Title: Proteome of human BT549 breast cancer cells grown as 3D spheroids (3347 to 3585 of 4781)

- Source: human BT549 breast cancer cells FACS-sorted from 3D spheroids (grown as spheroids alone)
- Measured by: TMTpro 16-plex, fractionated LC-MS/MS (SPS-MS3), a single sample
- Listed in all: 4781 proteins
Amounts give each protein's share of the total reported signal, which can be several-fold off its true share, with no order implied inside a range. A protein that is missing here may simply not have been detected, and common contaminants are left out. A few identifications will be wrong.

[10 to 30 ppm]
Fatty acid CoA ligase Acsl3 (ACSL3) [O95573]; Adhesion G protein-coupled receptor A3 (ADGRA3) [Q8IWK6]; Proteasomal ubiquitin receptor ADRM1 (ADRM1) [Q16186]; A-kinase anchor protein 17A (AKAP17A) [Q02040]; Aldehyde dehydrogenase family 3 member A2 (ALDH3A2) [P51648]; Ankyrin-2 (ANK2) [Q01484]; tRNA endonuclease ANKZF1 (ANKZF1) [Q9H8Y5]; Rho GTPase-activating protein 29 (ARHGAP29) [Q52LW3]; Rho guanine nucleotide exchange factor 16 (ARHGEF16) [Q5VV41]; AT-rich interactive domain-containing protein 1B (ARID1B) [Q8NFD5]; E3 ubiquitin-protein ligase ARIH2 (ARIH2) [O95376]; Armadillo repeat-containing protein 8 (ARMC8) [Q8IUR7]; Arrestin-C (ARR3) [P36575]; Arsenite methyltransferase (AS3MT) [Q9HBK9]; ATPase family AAA domain-containing protein 2B (ATAD2B) [Q9ULI0]; V-type proton ATPase 116 kDa subunit a 1 (ATP6V0A1) [Q93050]; Ataxin-3 (ATXN3) [P54252].
Late secretory pathway protein AVL9 homolog (AVL9) [Q8NBF6]; Beta-1,3-galactosyltransferase 6 (B3GALT6) [Q96L58]; BAR/IMD domain-containing adapter protein 2-like 1 (BAIAP2L1) [Q9UHR4]; Branched-chain alpha-ketoacid dehydrogenase kinase (BCKDK) [O14874]; Dehydrogenase/reductase SDR family member 6 (BDH2) [Q9BUT1]; Bridging integrator 3 (BIN3) [Q9NQY0]; Dual E2 ubiquitin-conjugating enzyme/E3 ubiquitin-protein ligase BIRC6 (BIRC6) [Q9NR09]; Bromodomain-containing protein 3 (BRD3) [Q15059]; Mitotic checkpoint serine/threonine-protein kinase BUB1 beta (BUB1B) [O60566]; UPF0538 protein C2orf76 (C2orf76) [Q3KRA6]; Carbonic anhydrase 5B, mitochondrial (CA5B) [Q9Y2D0]; Caspase-7 (CASP7) [P55210]; Coiled-coil domain-containing protein 124 (CCDC124) [Q96CT7]; CD81 antigen (CD81) [P60033]; Centrosomal protein of 97 kDa (CEP97) [Q8IW35]; Cyclic GMP-AMP synthase (CGAS) [Q8N884]; Rab proteins geranylgeranyltransferase component A 1 (CHM) [P24386].
CLK4-associating serine/arginine rich protein (CLASRP) [Q8N2M8]; Protein CMSS1 (CMSS1) [Q9BQ75]; COMM domain-containing protein 4 (COMMD4) [Q9H0A8]; COMM domain-containing protein 9 (COMMD9) [Q9P000]; COP9 signalosome complex subunit 7b (COPS7B) [Q9H9Q2]; Cytochrome c oxidase subunit 7A2, mitochondrial (COX7A2) [P14406]; Serine/threonine-protein phosphatase CPPED1 (CPPED1) [Q9BRF8]; Cellular retinoic acid-binding protein 1 (CRABP1) [P29762]; Cyclic AMP-responsive element-binding protein 1 (CREB1) [P16220]; Cystathionine gamma-lyase (CTH) [P32929]; Dipeptidyl peptidase 1 (CTSC) [P53634]; m7GpppN-mRNA hydrolase (DCP2) [Q8IU60]; Deoxycytidylate deaminase (DCTD) [P32321]; dCTP pyrophosphatase 1 (DCTPP1) [Q9H773]; Probable ATP-dependent RNA helicase DDX10 (DDX10) [Q13206]; DEP domain-containing mTOR-interacting protein (DEPTOR) [Q8TB45]; DNA methyltransferase 1-associated protein 1 (DMAP1) [Q9NPF5].
Dynamin-1 (DNM1) [A0A0D9SFE4]; Protein DOP1B (DOP1B) [Q9Y3R5]; D-aminoacyl-tRNA deacylase 1 (DTD1) [Q8TEA8]; tRNA-dihydrouridine(47) synthase [NAD(P)(+)]-like (DUS3L) [Q96G46]; Dymeclin (DYM) [Q7RTS9]; Elongin-A (ELOA) [Q14241]; Elongator complex protein 2 (ELP2) [Q6IA86]; E1A-binding protein p400 (EP400) [Q96L91]; Ephrin type-A receptor 10 (EPHA10) [H0YER4]; Bifunctional epoxide hydrolase 2 (EPHX2) [P34913]; General transcription and DNA repair factor IIH helicase subunit XPD (ERCC2) [P18074]; Endoplasmic reticulum lectin 1 (ERLEC1) [Q96DZ1]; Epithelial splicing regulatory protein 1 (ESRP1) [Q6NXG1]; Glycosaminoglycan xylosylkinase (FAM20B) [O75063]; Protein FAM98C (FAM98C) [Q17RN3]; FYVE, RhoGEF and PH domain-containing protein 4 (FGD4) [F8VWL3]; FK506-binding protein-like (FKBPL) [Q9UIM3].
Formin-binding protein 1 (FNBP1) [Q96RU3]; Focadhesin (FOCAD) [Q5VW36]; Protein FRG1 (FRG1) [Q14331]; Glutamine--fructose-6-phosphate aminotransferase [isomerizing] 2 (GFPT2) [O94808]; GRB10-interacting GYF protein 1 (GIGYF1) [O75420]; DNA replication complex GINS protein PSF3 (GINS3) [Q9BRX5]; Guanine nucleotide-binding protein G(o) subunit alpha (GNAO1) [P09471]; Guanine nucleotide-binding protein-like 3-like protein (GNL3L) [Q9NVN8]; Golgin subfamily A member 6-like protein 2 (GOLGA6L2) [Q8N9W4]; G patch domain-containing protein 8 (GPATCH8) [Q9UKJ3]; Glycerol-3-phosphate dehydrogenase, mitochondrial (GPD2) [P43304]; Glutathione S-transferase theta-1 (GSTT1) [P30711]; General transcription factor 3C polypeptide 3 (GTF3C3) [Q9Y5Q9]; Glucoside xylosyltransferase 1 (GXYLT1) [Q4G148]; Histone H1.0 (H1-0) [P07305]; HAUS augmin-like complex subunit 3 (HAUS3) [Q68CZ6]; HCLS1-associated protein X-1 (HAX1) [O00165].
Hepatoma-derived growth factor-related protein 3 (HDGFL3) [Q9Y3E1]; Haloacid dehalogenase-like hydrolase domain-containing 5 (HDHD5) [Q9BXW7]; 3'-5' exoribonuclease HELZ2 (HELZ2) [Q9BYK8]; Hypoxia-inducible factor 1-alpha inhibitor (HIF1AN) [Q9NWT6]; Helicase-like transcription factor (HLTF) [Q14527]; BLOC-2 complex member HPS6 (HPS6) [Q86YV9]; Huntingtin (HTT) [P42858]; Integrator complex subunit 14 (INTS14) [Q96SY0]; Integrator complex subunit 9 (INTS9) [Q9NV88]; Pre-mRNA-splicing factor ISY1 homolog (ISY1) [Q9ULR0]; KICSTOR complex protein ITFG2 (ITFG2) [Q969R8]; Integrin alpha-3 (ITGA3) [P26006]; Jupiter microtubule associated homolog 1 (JPT1) [Q9UK76]; Transcription factor JunB (JUNB) [P17275]; KN motif and ankyrin repeat domain-containing protein 1 (KANK1) [Q14678]; Kinesin-like protein KIF16B (KIF16B) [Q96L93]; Small kinetochore-associated protein (KNSTRN) [Q9Y448].
Kynurenine--oxoglutarate transaminase 1 (KYAT1) [Q16773]; L-2-hydroxyglutarate dehydrogenase, mitochondrial (L2HGDH) [Q9H9P8]; Ribosomal biogenesis protein LAS1L (LAS1L) [Q9Y4W2]; Lethal(2) giant larvae protein homolog 1 (LLGL1) [Q15334]; LIM and cysteine-rich domains protein 1 (LMCD1) [Q9NZU5]; DISP complex protein LRCH3 (LRCH3) [Q96II8]; Leucine-rich repeat and WD repeat-containing protein 1 (LRWD1) [Q9UFC0]; ADP-ribose glycohydrolase MACROD1 (MACROD1) [Q9BQ69]; Protein MAL2 (MAL2) [Q969L2]; Mannosyl-oligosaccharide 1,2-alpha-mannosidase IA (MAN1A1) [P33908]; Endoplasmic reticulum mannosyl-oligosaccharide 1,2-alpha-mannosidase (MAN1B1) [Q9UKM7]; Microtubule-associated protein 1A (MAP1A) [P78559]; Dual specificity mitogen-activated protein kinase kinase 3 (MAP2K3) [P46734]; Mitogen-activated protein kinase kinase kinase 7 (MAP3K7) [O43318]; Mitogen-activated protein kinase 9 (MAPK9) [P45984]; Serine/threonine-protein kinase MARK2 (MARK2) [Q7KZI7]; MMS19 nucleotide excision repair protein homolog (MMS19) [Q96T76].
MOB-like protein phocein (MOB4) [Q9Y3A3]; rRNA methyltransferase 3, mitochondrial (MRM3) [Q9HC36]; Small ribosomal subunit protein uS15m (MRPS15) [P82914]; Metastasis-associated protein MTA3 (MTA3) [Q9BTC8]; Methylenetetrahydrofolate reductase (NADPH) (MTHFR) [P42898]; Phosphatidylinositol-3,5-bisphosphate 3-phosphatase MTMR14 (MTMR14) [Q8NCE2]; Mitochondrial transcription rescue factor 1 (MTRES1) [Q9P0P8]; Myosin-3 (MYH3) [P11055]; Myosin-7 (MYH7) [P12883]; Unconventional myosin-Va (MYO5A) [Q9Y4I1]; Unconventional myosin-IXb (MYO9B) [Q13459]; Arylamine N-acetyltransferase 1 (NAT1) [P18440]; NADH dehydrogenase [ubiquinone] 1 alpha subcomplex subunit 5 (NDUFA5) [Q16718]; Adaptin ear-binding coat-associated protein 1 (NECAP1) [Q8NC96]; Merlin (NF2) [P35240]; Nucleolar complex protein 4 homolog (NOC4L) [Q9BVI4]; Nucleolar protein 3 (NOL3) [O60936].
U3 small nucleolar RNA-associated protein NOL7 (NOL7) [Q9UMY1]; Non-structural maintenance of chromosomes element 3 homolog (NSMCE3) [Q96MG7]; Cytosolic Fe-S cluster assembly factor NUBP1 (NUBP1) [P53384]; Uridine diphosphate glucose pyrophosphatase NUDT14 (NUDT14) [O95848]; NTF2-related export protein 1 (NXT1) [Q9UKK6]; Oxysterol-binding protein-related protein 3 (OSBPL3) [Q9H4L5]; Deubiquitinase OTUD6B (OTUD6B) [Q8N6M0]; Serine/threonine-protein kinase PAK 4 (PAK4) [O96013]; PAN2-PAN3 deadenylation complex catalytic subunit PAN2 (PAN2) [Q504Q3]; Pantothenate kinase 2, mitochondrial (PANK2) [Q9BZ23]; InaD-like protein (PATJ) [Q8NI35]; Protein PAT1 homolog 1 (PATL1) [Q86TB9]; [Pyruvate dehydrogenase (acetyl-transferring)] kinase isozyme 1, mitochondrial (PDK1) [Q15118]; Glucose 1,6-bisphosphate synthase (PGM2L1) [Q6PCE3]; Phosphorylase b kinase regulatory subunit beta (PHKB) [Q93100]; Phospholipase B-like 1 (PLBD1) [Q6P4A8]; Pleckstrin homology domain-containing family M member 2 (PLEKHM2) [Q8IWE5].
Peptidyl-prolyl cis-trans isomerase H (PPIH) [O43447]; Inositol hexakisphosphate and diphosphoinositol-pentakisphosphate kinase 2 (PPIP5K2) [O43314]; Serine/threonine-protein phosphatase PP1-gamma catalytic subunit (PPP1CC) [P36873]; Protein phosphatase 1 regulatory subunit 12C (PPP1R12C) [Q9BZL4]; Protein phosphatase 1 regulatory subunit 14B (PPP1R14B) [Q96C90]; Mitochondrial ribonuclease P catalytic subunit (PRORP) [O15091]; Protein PRRC2B (PRRC2B) [Q5JSZ5]; Inactive tyrosine-protein kinase 7 (PTK7) [Q13308]; Protein tyrosine phosphatase type IVA 1 (PTP4A1) [Q93096]; Tyrosine-protein phosphatase non-receptor type 14 (PTPN14) [Q15678]; Receptor-type tyrosine-protein phosphatase gamma (PTPRG) [P23470]; Peroxidasin homolog (PXDN) [Q92626]; Glutamyl-tRNA(Gln) amidotransferase subunit A, mitochondrial (QRSL1) [Q9H0R6]; Ras-related protein Rab-31 (RAB31) [Q13636]; Ras-related protein Rab-9A (RAB9A) [P51151]; Ras-related protein Rap-2a (RAP2A) [P10114]; RNA-binding protein 45 (RBM45) [Q8IUH3].
RNA-binding motif, single-stranded-interacting protein 3 (RBMS3) [Q6XE24]; Rabenosyn-5 (RBSN) [Q9H1K0]; E3 ubiquitin-protein ligase RNF220 (RNF220) [Q5VTB9]; Dolichyl-diphosphooligosaccharide--protein glycosyltransferase subunit 1 (RPN1) [P04843]; Regulatory-associated protein of mTOR (RPTOR) [Q8N122]; Ribosomal RNA-processing protein 7 homolog A (RRP7A) [Q9Y3A4]; Protein S100-A10 (S100A10) [P60903]; Sterile alpha motif domain-containing protein 1 (SAMD1) [Q6SPF0]; Protein Smaug homolog 1 (SAMD4A) [Q9UPU9]; Saccharopine dehydrogenase-like oxidoreductase (SCCPDH) [Q8NBX0]; Scinderin (SCIN) [Q9Y6U3]; Histone-lysine N-methyltransferase SETDB1 (SETDB1) [Q15047]; Sideroflexin-1 (SFXN1) [Q9H9B4]; SH3 domain-binding glutamic acid-rich-like protein 2 (SH3BGRL2) [Q9UJC5]; SHC SH2 domain-binding protein 1 (SHCBP1) [Q8NEM2]; Leucine-rich repeat protein SHOC-2 (SHOC2) [Q9UQ13]; SWI/SNF-related matrix-associated actin-dependent regulator of chromatin subfamily A containing DEAD/H box 1 (SMARCAD1) [Q9H4L7].
SWI/SNF-related matrix-associated actin-dependent regulator of chromatin subfamily D member 1 (SMARCD1) [Q96GM5]; Sorting nexin-18 (SNX18) [Q96RF0]; Superoxide dismutase [Cu-Zn] (SOD1) [P00441]; Sperm-associated antigen 1 (SPAG1) [Q07617]; Sperm protein associated with the nucleus on the X chromosome B1 (SPANXB1) [Q9NS25]; Cytospin-B (SPECC1) [Q5M775]; Translocon-associated protein subunit delta (SSR4) [P51571]; Signal transducer and activator of transcription 5B (STAT5B) [P51692]; Serine/threonine-protein kinase 10 (STK10) [O94804]; Sulfite oxidase, mitochondrial (SUOX) [P51687]; Synaptojanin-2 (SYNJ2) [O15056]; Synaptotagmin-like protein 2 (SYTL2) [A0A0U1RR07]; Transcription initiation factor TFIID subunit 4 (TAF4) [O00268]; Transcription initiation factor TFIID subunit 7 (TAF7) [Q15545]; Transcription initiation factor TFIID subunit 9 (TAF9) [Q16594]; Serine/threonine-protein kinase TAO1 (TAOK1) [Q7L7X3]; TBC1 domain family member 2B (TBC1D2B) [Q9UPU7].
TIR domain-containing adapter molecule 2 (TICAM2) [Q86XR7]; Metalloproteinase inhibitor 2 (TIMP2) [P16035]; Tight junction-associated protein 1 (TJAP1) [Q5JTD0]; TLE family member 5 (TLE5) [Q08117]; Putative divalent cation/proton antiporter TMEM165 (TMEM165) [Q9HC07]; Thymosin beta-4 (TMSB4X) [P62328]; Target of EGR1 protein 1 (TOE1) [Q96GM8]; Tonsoku-like protein (TONSL) [Q96HA7]; Trafficking protein particle complex subunit 11 (TRAPPC11) [Q7Z392]; Trafficking protein particle complex subunit 8 (TRAPPC8) [Q9Y2L5]; Zinc finger protein RFP (TRIM27) [P14373]; E3 ubiquitin-protein ligase TRIM32 (TRIM32) [Q13049]; E3 ubiquitin-protein ligase TRIM4 (TRIM4) [Q9C037]; tRNA (adenine(58)-N(1))-methyltransferase catalytic subunit TRMT61A (TRMT61A) [Q96FX7]; Zinc finger transcription factor Trps1 (TRPS1) [Q9UHF7]; Transformation/transcription domain-associated protein (TRRAP) [Q9Y4A5]; Tuftelin (TUFT1) [Q9NNX1].
Ubiquitin/ISG15-conjugating enzyme E2 L6 (UBE2L6) [O14933]; Ubiquinol-cytochrome c reductase complex assembly factor 2 (UQCC2) [Q9BRT2]; Upstream stimulatory factor 1 (USF1) [P22415]; U3 small nucleolar RNA-associated protein 4 homolog (UTP4) [Q969X6]; Protein VAC14 homolog (VAC14) [Q08AM6]; Serine/threonine-protein kinase VRK1 (VRK1) [Q99986]; WD repeat-containing protein 89 (WDR89) [Q96FK6]; NEDD4-like E3 ubiquitin-protein ligase WWP2 (WWP2) [O00308]; DNA repair protein complementing XP-A cells (XPA) [P23025]; Xylulose kinase (XYLB) [O75191]; YTH domain-containing family protein 2 (YTHDF2) [Q9Y5A9]; Zinc finger and BTB domain-containing protein 7A (ZBTB7A) [O95365]; Protein archease (ZBTB8OS) [Q8IWT0]; Zinc finger protein-like 1 (ZFPL1) [O95159]; Zinc finger CCCH-type with G patch domain-containing protein (ZGPAT) [Q8N5A5]; Zinc finger protein 687 (ZNF687) [Q8N1G0]; Zinc finger protein 729 (ZNF729) [A6NN14].
Zinc finger protein 891 (ZNF891) [A8MT65].